prpB 2-methylisocitrate lyase, Escherichia coli

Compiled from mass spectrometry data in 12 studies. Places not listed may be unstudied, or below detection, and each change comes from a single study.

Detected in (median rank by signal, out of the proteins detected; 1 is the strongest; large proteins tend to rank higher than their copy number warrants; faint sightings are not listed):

• biofilm	no. 470 of 2100 (2 studies, 130 to 810)

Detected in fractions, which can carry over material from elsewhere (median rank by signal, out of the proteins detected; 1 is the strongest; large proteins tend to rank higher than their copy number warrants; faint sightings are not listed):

• cultured cells, membranes	no. 210 of 1300 (1 study)
• cultured cells, soluble high molecular weight fraction	no. 370 of 1800 (1 study)

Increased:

• periplasmic hGH production (PhoA signal peptide) vs empty vector [Escherichia coli W3110 Δrha cells carrying a rhamnose-inducible expression vector, grown in LB]: 2.2× (n=3)
• fur ryhB double deletion vs wild type, aerobic growth [Escherichia coli K-12 MG1655 cells grown in MOPS glucose minimal medium]: 2.9× (n=3)
• lon E240K suppressor vs rnpA49 parent, both at 30 C [Escherichia coli K-12 MG1655 cultures]: 2.7× (n=2)
• lon E240K suppressor vs rnpA49 parent, both at 40 C [Escherichia coli K-12 MG1655 cultures]: 1.8× (n=2)
• 5x rnpA49 amplification vs rnpA49 parent, both at 30 C [Escherichia coli K-12 MG1655 cultures]: 5.5× (n=2)
• 5x rnpA49 amplification vs rnpA49 parent, both at 40 C [Escherichia coli K-12 MG1655 cultures]: 3.2× (n=2)
• K4M-derived strains (cnFDH) vs K4e parent (psFDH), during mevalonate production [formatotrophic engineered Escherichia coli strains carrying a mevalonate pathway plasmid, grown on formate and glucose]: 4.1× (n=4)
• K4M* strain vs K4e parental strain, during mevalonate production [engineered formatotrophic Escherichia coli K4 strains carrying the mevalonate pathway plasmid]: 6.7× (n=4)
• evolved K4Me1 vs K4e parental strain, during mevalonate production [engineered formatotrophic Escherichia coli K4 strains carrying the mevalonate pathway plasmid]: 2.3× (n=4)
• evolved K4Me2 vs K4e parental strain, during mevalonate production [engineered formatotrophic Escherichia coli K4 strains carrying the mevalonate pathway plasmid]: 4.4× (n=4)
• tolC ybjP double deletion vs wild type, exponential phase [Escherichia coli BW25113 cells grown in Mueller Hinton broth, exponential phase]: quantified only in ΔtolC ΔybjP exponential (n=3)
• tolC ybjP double deletion vs wild type, stationary phase [Escherichia coli BW25113 cells grown in Mueller Hinton broth, stationary phase]: 1.9× (n=3)

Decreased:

• periplasmic hGH production (DsbA signal peptide) vs empty vector [Escherichia coli W3110 Δrha cells carrying a rhamnose-inducible expression vector, grown in LB]: 2.2× (n=3)
• periplasmic hGH production (Hbp signal peptide) vs empty vector [Escherichia coli W3110 Δrha cells carrying a rhamnose-inducible expression vector, grown in LB]: 2.7× (n=3)
• periplasmic hGH production (OmpA signal peptide) vs empty vector [Escherichia coli W3110 Δrha cells carrying a rhamnose-inducible expression vector, grown in LB]: 1.9× (n=3)
• fur deletion vs wild type, anaerobic growth [Escherichia coli K-12 MG1655 cells grown in MOPS glucose minimal medium]: 28× (n=3)
• fur deletion vs wild type, aerobic growth [Escherichia coli K-12 MG1655 cells grown in MOPS glucose minimal medium]: 36× (n=3)
• 90 min outgrowth vs stationary phase (0 min) [Escherichia coli K-12 cells growing in LB]: 6.5× (n=2)
• evolved K4Me2 vs K4e parental strain [engineered formatotrophic Escherichia coli K4 strains]: 1.6× (n=3)
• stationary phase (22 h) vs exponential phase (3 h) [Escherichia coli BLR(DE3) cells grown in Luria Bertani broth]: 14× (n=5)
• 0.05 mM IPTG vs no IPTG, phaB plasmid [engineered E. coli strain MX203 cultures]: 51× (n=3)